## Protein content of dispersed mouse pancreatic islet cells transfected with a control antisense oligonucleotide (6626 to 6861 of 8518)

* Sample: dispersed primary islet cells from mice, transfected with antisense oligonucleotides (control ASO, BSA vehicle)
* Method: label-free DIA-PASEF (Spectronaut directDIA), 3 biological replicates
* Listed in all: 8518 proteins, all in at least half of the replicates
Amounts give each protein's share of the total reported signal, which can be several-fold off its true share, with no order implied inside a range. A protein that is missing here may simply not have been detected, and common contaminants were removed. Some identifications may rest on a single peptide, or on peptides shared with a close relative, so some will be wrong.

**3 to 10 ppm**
* Abcg1 – ATP-binding cassette sub-family G member 1 [Q64343]
* Abhd2 – Monoacylglycerol lipase ABHD2 [Q9QXM0]
* Akap12 – A-kinase anchor protein 12 [Q9WTQ5]
* Ankrd10 – Ankyrin repeat domain-containing protein 10 [Q99LW0]
* Ankrd13d – Ankyrin repeat domain-containing protein 13D [Q6PD24]
* Ankrd40 – Ankyrin repeat domain-containing protein 40 [Q5SUE8]
* Ankrd52 – Serine/threonine-protein phosphatase 6 regulatory ankyrin repeat subunit C [Q8BTI7]
* Ap4s1 – AP-4 complex subunit sigma-1 [Q9WVL1]
* Apc – Adenomatous polyposis coli protein [Q61315]
* Arel1 – Apoptosis-resistant E3 ubiquitin protein ligase 1 [Q8CHG5]
* Arl5b – ADP-ribosylation factor-like protein 5B [Q9D4P0]
* Asb1 – Ankyrin repeat and SOCS box protein 1 [Q9WV74]
* Asf1a – Histone chaperone ASF1A [Q9CQE6]
* Atf2 – Cyclic AMP-dependent transcription factor ATF-2 [P16951]
* Atf7 – Activating transcription factor 7 [Q3TZR9]
* Atg16l2 – Protein Atg16l2 [Q6KAU8]
* Atg4c – Cysteine protease ATG4C [Q811C2]
* Atg9a – Autophagy-related protein 9A [Q68FE2]
* Atox1 – Copper transport protein ATOX1 [O08997]
* Bag4 – BAG family molecular chaperone regulator 4 [Q8CI61]
* Becn1 – Beclin-1 [O88597]
* Bloc1s3 – Biogenesis of lysosome-related organelles complex 1 subunit 3 [Q5U5M8]
* Bola1 – BolA-like protein 1 [Q9D8S9]
* Brd1 – Bromodomain-containing protein 1 [G5E8P1]
* Caap1 – Caspase activity and apoptosis inhibitor 1 [Q8VDY9]
* Capn15 – Calpain 15 [A0A1D5RLS3]
* Ccdc50 – Coiled-coil domain-containing protein 50 [Q810U5]
* Ccdc9 – Coiled-coil domain-containing protein 9 [Q8VC31]
* Ccs – Copper chaperone for superoxide dismutase [Q9WU84]
* Cdc42se2 – CDC42 small effector protein 2 [Q8BGH7]
* Cdk18 – Cyclin-dependent kinase 18 [Q04899]
* Cdk20 – Cyclin-dependent kinase 20 [Q9JHU3]
* Cdk5rap2 – CDK5 regulatory subunit-associated protein 2 [Q8K389]
* Cdpf1 – Cysteine-rich DPF motif domain-containing protein 1 [Q8R3A2]
* Cep85 – Centrosomal protein of 85 kDa [Q8BMK0]
* Cfap298 – Cilia- and flagella-associated protein 298 [Q8BL95]
* Chchd7 – Coiled-coil-helix-coiled-coil-helix domain-containing protein 7 [Q8K2Q5]
* Col3a1 – Collagen alpha-1(III) chain [P08121]
* Coq4 – Ubiquinone biosynthesis protein COQ4 homolog, mitochondrial [Q8BGB8]
* Cpt1c – Palmitoyl thioesterase CPT1C [Q8BGD5]
* Cradd – Death domain-containing protein CRADD [O88843]
* Csnk1e – Casein kinase I isoform epsilon [Q9JMK2]
* Cul7 – Cullin-7 [Q8VE73]
* Cutal – CutA divalent cation tolerance homolog-like [Q9D1U5]
* Cwc25 – Pre-mRNA-splicing factor CWC25 homolog [Q9DBF7]
* Cyp4f13 – Cytochrome P450, family 4, subfamily f, polypeptide 13 [B8JK07]
* Ddah1 – N(G),N(G)-dimethylarginine dimethylaminohydrolase 1 [Q9CWS0]
* Ddah2 – Putative hydrolase DDAH2 [Q99LD8]
* Ddx24 – ATP-dependent RNA helicase DDX24 [Q9ESV0]
* Ddx27 – Probable ATP-dependent RNA helicase DDX27 [Q921N6]
* Ddx51 – ATP-dependent RNA helicase DDX51 [Q6P9R1]
* Ddx54 – ATP-dependent RNA helicase DDX54 [Q8K4L0]
* Dhps – Deoxyhypusine synthase [Q3TXU5]
* Dhrs11 – Dehydrogenase/reductase SDR family member 11 [Q3U0B3]
* Dohh – Deoxyhypusine hydroxylase [Q99LN9]
* Dusp22 – Dual specificity protein phosphatase 22 [Q99N11]
* Eepd1 – Endonuclease/exonuclease/phosphatase family domain-containing protein 1 [Q3TGW2]
* Egf – Pro-epidermal growth factor [P01132]
* Eml5 – Echinoderm microtubule-associated protein-like 5 [Q8BQM8]
* Erg28 – Ergosterol biosynthetic protein 28 homolog [Q9ERY9]
* Esm1 – Endothelial cell-specific molecule 1 [Q9QYY7]
* Fam117b – Protein FAM117B [Q3U3E2]
* Fbxw11 – F-box/WD repeat-containing protein 11 [Q5SRY7]
* Fbxw8 – F-box/WD repeat-containing protein 8 [Q8BIA4]
* Fktn – Ribitol-5-phosphate transferase FKTN [Q8R507]
* Ftsj3 – pre-rRNA 2'-O-ribose RNA methyltransferase FTSJ3 [Q9DBE9]
* Gemin8 – Gem-associated protein 8 [Q8BHE1]
* Glipr2 – Golgi-associated plant pathogenesis-related protein 1 [Q9CYL5]
* Glyctk – Glycerate kinase [A0A0R4J1H2]
* Gpatch1 – G patch domain-containing protein 1 [Q9DBM1]
* Gpc1 – Glypican-1 [Q9QZF2]
* Gps2 – G protein pathway suppressor 2 [Q921N8]
* Gria3 – Glutamate receptor 3 [Q9Z2W9]
* Grwd1 – Glutamate-rich WD repeat-containing protein 1 [Q810D6]
* Gtpbp10 – GTP-binding protein 10 [Q8K013]
* H13 – Histocompatibility 13 [A3KGR9]
* H2-Q2 – Histocompatibility 2, Q region locus 2 [Q4KN81]
* Haus5 – HAUS augmin-like complex subunit 5 [Q9D786]
* Herpud2 – Homocysteine-responsive endoplasmic reticulum-resident ubiquitin-like domain member 2 protein [Q9JJC9]
* Hmbox1 – Homeobox-containing protein 1 [Q8BJA3]
* Hmg20a – High mobility group protein 20A [Q9DC33]
* Hmga2 – High mobility group protein HMGI-C [P52927]
* Hnf1a – Hepatocyte nuclear factor 1-alpha [P22361]
* Hnmt – Histamine N-methyltransferase [Q91VF2]
* Hps6 – BLOC-2 complex member HPS6 [Q8BLY7]
* Hsd11b1 – 11-beta-hydroxysteroid dehydrogenase 1 [P50172]
* Hypk – Huntingtin-interacting protein K [Q9CR41]
* Igha – Immunoglobulin heavy constant alpha [A0A075B6A3]
* Ip6k2 – Inositol hexakisphosphate kinase 2 [Q80V72]
* Isoc2a – Isochorismatase domain-containing protein 2A [P85094]
* Itgb1bp1 – Integrin beta-1-binding protein 1 [O35671]
* Kazn – Kazrin [Q69ZS8]
* Kcnk1 – Potassium channel subfamily K member 1 [O08581]
* Kctd13 – BTB/POZ domain-containing adapter for CUL3-mediated RhoA degradation protein 1 [Q8BGV7]
* Kctd6 – BTB/POZ domain-containing protein KCTD6 [Q8BNL5]
* Kdm5c – Lysine-specific demethylase 5C [P41230]
* Klhl7 – Kelch-like protein 7 [Q8BUL5]
* Klhl8 – Kelch-like protein 8 [P59280]
* Kmt2b – Histone-lysine N-methyltransferase 2B [O08550]
* Kynu – Kynureninase [Q9CXF0]
* Lgi1 – Leucine-rich glioma-inactivated protein 1 [Q9JIA1]
* Lypla1 – Acyl-protein thioesterase 1 [P97823]
* Lypla2 – Acyl-protein thioesterase 2 [Q9WTL7]
* Lysmd1 – LysM and putative peptidoglycan-binding domain-containing protein 1 [Q9D0E3]
* Lysmd3 – LysM and putative peptidoglycan-binding domain-containing protein 3 [Q99LE3]
* Lzts2 – Leucine zipper putative tumor suppressor 2 [Q91YU6]
* Maff – Transcription factor MafF [O54791]
* Mamld1 – Mastermind-like domain-containing protein 1 [P0C6A2]
* Mansc1 – MANSC domain-containing protein 1 [Q9CR33]
* Map4k3 – Mitogen-activated protein kinase kinase kinase kinase 3 [Q99JP0]
* Marchf8 – E3 ubiquitin-protein ligase MARCHF8 [Q9DBD2]
* Med27 – Mediator of RNA polymerase II transcription subunit 27 [Q9DB40]
* Mef2d – Myocyte-specific enhancer factor 2D [Q63943]
* Mettl2 – tRNA N(3)-cytidine methyltransferase METTL2 [Q8BMK1]
* Mkrn1 – RING-type E3 ubiquitin transferase [Q8C5V4]
* Mlph – Melanophilin [Q91V27]
* Mpp3 – Membrane associated guanylate kinase-like protein [Q6XE40]
* Mrpl2 – Large ribosomal subunit protein uL2m [Q9D773]
* Mrpl34 – Large ribosomal subunit protein bL34m [Q99N91]
* Mrps6 – Small ribosomal subunit protein bS6m [P58064]
* Mrs2 – Magnesium transporter MRS2 homolog, mitochondrial [Q5NCE8]
* Msi1 – RNA-binding protein Musashi homolog 1 [Q61474]
* Msrb3 – Peptide-methionine (R)-S-oxide reductase [A0A0R4J139]
* Mtfmt – Methionyl-tRNA formyltransferase, mitochondrial [Q9D799]
* Nacc1 – Nucleus accumbens-associated protein 1 [Q7TSZ8]
* Ncapg – Non-SMC condensin I complex, subunit G [E9PWG6]
* Ncoa2 – Nuclear receptor coactivator 2 [Q61026]
* Nedd9 – Enhancer of filamentation 1 [O35177]
* Nek4 – Serine/threonine-protein kinase Nek4 [Q9Z1J2]
* Ngdn – Neuroguidin [Q9DB96]
* Nhsl2 – NHS-like protein 2 [B1AXH1]
* Npr1 – Atrial natriuretic peptide receptor 1 [P18293]
* Nr2c2 – Nuclear receptor subfamily 2 group C member 2 [P49117]
* Nrcam – Neuronal cell adhesion molecule [Q810U4]
* Nsa2 – Ribosome biogenesis protein NSA2 homolog [Q9CR47]
* Nsmce1 – Non-structural maintenance of chromosomes element 1 homolog [Q9D720]
* Nudt8 – Mitochondrial coenzyme A diphosphatase NUDT8 [Q9CR24]
* Nup62 – Nuclear pore glycoprotein p62 [Q63850]
* Orc4 – Origin recognition complex subunit 4 [O88708]
* Parp3 – Protein mono-ADP-ribosyltransferase PARP3 [Q3ULW8]
* Paxip1 – PAX-interacting protein 1 [Q6NZQ4]
* Pdcd2l – Programmed cell death protein 2-like [Q8C5N5]
* Phf23 – PHD finger protein 23 [Q8BSN5]
* Pkp2 – Plakophilin-2 [Q9CQ73]
* Pla2g2f – Group IIF secretory phospholipase A2 [Q9QZT4]
* Plcd1 – 1-phosphatidylinositol 4,5-bisphosphate phosphodiesterase delta-1 [Q8R3B1]
* Polr1g – DNA-directed RNA polymerase I subunit RPA34 [Q76KJ5]
* Polr2i – DNA-directed RNA polymerase II subunit RPB9 [P60898]
* Polr3b – DNA-directed RNA polymerase III subunit RPC2 [P59470]
* Pphln1 – Periphilin-1 [Q8K2H1]
* Ppp1r3d – Protein phosphatase 1 regulatory subunit [A2AJW4]
* Prmt6 – Protein arginine N-methyltransferase 6 [Q6NZB1]
* Prmt9 – Protein arginine methyltransferase 9 [F8WIU7]
* Prss3b – trypsin [Q9CPN9]
* Psmg4 – Proteasome assembly chaperone 4 [P0C7N9]
* Pstpip2 – Proline-serine-threonine phosphatase-interacting protein 2 [Q99M15]
* Ptov1 – Prostate tumor-overexpressed gene 1 protein homolog [Q91VU8]
* Ptpru – Receptor-type tyrosine-protein phosphatase U [B1AUH1]
* Pusl1 – tRNA pseudouridine synthase-like 1 [A2ADA5]
* Pwwp3b – PWWP domain-containing DNA repair factor 3B [Q4VA55]
* Q9CR55 – UPF0547 protein C16orf87 homolog
* Rabl2 – Rab-like protein 2A [E9Q9D5]
* Rapgef6 – Rap guanine nucleotide exchange factor (GEF) 6 [A0A5F8MPT3]
* Rassf4 – Ras association domain-containing protein 4 [Q8CB96]
* Rb1 – Retinoblastoma-associated protein [P13405]
* Rbm34 – RNA-binding protein 34 [Q8C5L7]
* Rbms2 – RNA-binding motif, single-stranded-interacting protein 2 [Q8VC70]
* Recql – ATP-dependent DNA helicase Q1 [Q9Z129]
* Rffl – RING-type E3 ubiquitin transferase [Q3UCG9]
* Rgs3 – Regulator of G-protein signaling 3 [Q9DC04]
* Riok2 – Serine/threonine-protein kinase RIO2 [Q9CQS5]
* Rlig1 – RNA ligase 1 [Q8BHN7]
* Rybp – RING1 and YY1-binding protein [Q8CCI5]
* Sap30bp – SAP30-binding protein [Q02614]
* Sdcbp2 – Syntenin-2 [Q99JZ0]
* Selenon – Selenoprotein N [D3Z2R5]
* Senp1 – Sentrin-specific protease 1 [P59110]
* Serac1 – Protein SERAC1 [Q3U213]
* Shb – SH2 domain-containing adapter protein B [Q6PD21]
* Shprh – E3 ubiquitin-protein ligase SHPRH [Q7TPQ3]
* Slc12a2 – Solute carrier family 12 member 2 [P55012]
* Slc16a12 – Monocarboxylate transporter 12 [Q8BGC3]
* Slc18a1 – Chromaffin granule amine transporter [Q8R090]
* Slc25a39 – Mitochondrial glutathione transporter SLC25A39 [Q9D8K8]
* Slc38a9 – Neutral amino acid transporter 9 [Q8BGD6]
* Slc39a6 – Zinc transporter ZIP6 [Q8C145]
* Slc44a2 – Choline transporter-like protein 2 [Q8BY89]
* Slc6a9 – Sodium- and chloride-dependent glycine transporter 1 [P28571]
* Smg7 – Nonsense-mediated mRNA decay factor SMG7 [Q5RJH6]
* Snx29 – Sorting nexin-29 [Q9D3S3]
* Spp1 – Osteopontin [P10923]
* St3gal1 – CMP-N-acetylneuraminate-beta-galactosamide-alpha-2,3-sialyltransferase 1 [P54751]
* St3gal3 – CMP-N-acetylneuraminate-beta-1,4-galactoside alpha-2,3-sialyltransferase [P97325]
* St7 – Suppressor of tumorigenicity 7 protein [Q99M96]
* Stard3 – StAR-related lipid transfer protein 3 [Q61542]
* Syne1 – Nesprin-1 [Q6ZWR6]
* Tab3 – TGF-beta-activated kinase 1 and MAP3K7-binding protein 3 [Q571K4]
* Taf5 – Transcription initiation factor TFIID subunit 5 [Q8C092]
* Taf6 – Transcription initiation factor TFIID subunit 6 [Q62311]
* Tanc1 – Protein TANC1 [Q0VGY8]
* Tasor – Protein TASOR [Q69ZR9]
* Tax1bp3 – Tax1-binding protein 3 [Q9DBG9]
* Tbp – TATA-box-binding protein [P29037]
* Tdp1 – Tyrosyl-DNA phosphodiesterase 1 [B8JJC1]
* Tent5c – Terminal nucleotidyltransferase 5C [Q5SSF7]
* Tk2 – Thymidine kinase 2, mitochondrial [Q9R088]
* Tmem267 – Transmembrane protein 267 [Q8VDR5]
* Tmem63b – Mechanosensitive cation channel TMEM63B [Q3TWI9]
* Tpd52l1 – Tumor protein D53 [O54818]
* Traf3ip2 – E3 ubiquitin ligase TRAF3IP2 [Q8N7N6]
* Trim26 – Tripartite motif-containing protein 26 [Q99PN3]
* Tspan14 – Tetraspanin-14 [Q8QZY6]
* Ttl – Tubulin--tyrosine ligase [P38585]
* Tubgcp4 – Gamma-tubulin complex component 4 [Q9D4F8]
* Tysnd1 – Peroxisomal leader peptide-processing protease [Q9DBA6]
* Tyw5 – tRNA wybutosine-synthesizing protein 5 [A2RSX7]
* Unc80 – Protein unc-80 homolog [Q8BLN6]
* Usp20 – Ubiquitin carboxyl-terminal hydrolase 20 [Q8C6M1]
* Vars2 – Valine--tRNA ligase, mitochondrial [Q3U2A8]
* Vdr – Vitamin D3 receptor [P48281]
* Vrk2 – Serine/threonine-protein kinase VRK2 [Q8BN21]
* Wdtc1 – WD and tetratricopeptide repeats protein 1 [Q80ZK9]
* Xkr7 – XK-related protein 7 [Q5GH64]
* Ythdc1 – YTH domain-containing protein 1 [E9Q5K9]
* Zcchc18 – Zinc finger CCHC domain-containing protein 18 [Q8VD24]
* Zfp185 – Zinc finger protein 185 [G5E8W8]
* Zfp36l2 – mRNA decay activator protein ZFP36L2 [P23949]
* Zfp871 – Zinc finger protein 871 [G5E905]
* Zfyve9 – Zinc finger FYVE domain-containing protein [A2A8R0]
* Znf148 – Zinc finger protein 148 [Q61624]
* Znf219 – Zinc finger protein 219 [Q6IQX8]
* Znf22 – Zinc finger protein 22 [Q9ERU3]
* Znf277 – Zinc finger protein 277 [E9Q6D6]
* Znf346 – Zinc finger protein 346 [Q9R0B7]
* Znf593 – Zinc finger protein 593 [Q9DB42]
* Znhit6 – Box C/D snoRNA protein 1 [Q3UFB2]